## swp-1 (Splicing factor (Suppressor of White aPricot) related) in Caenorhabditis elegans

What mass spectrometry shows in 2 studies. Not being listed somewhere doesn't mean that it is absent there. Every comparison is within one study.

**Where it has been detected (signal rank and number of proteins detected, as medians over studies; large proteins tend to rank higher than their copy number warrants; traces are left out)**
- young adult | no. 2500 of 5400 (1 study)

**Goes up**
- UV-B (60 mJ/cm2, 6 h) vs mock treatment — whole L1 larvae of Caenorhabditis elegans (wild type N2) — 9.5× (n=5)

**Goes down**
- cisplatin (300 ug/ml, 6 h) vs untreated — 1-day-old adult Caenorhabditis elegans wild-type worms — 11× (n=4)
- cisplatin (300 ug/ml, 6 h) vs untreated, in sek-1 mutants — 1-day-old adult Caenorhabditis elegans sek-1 mutant worms — 2.4× (n=4)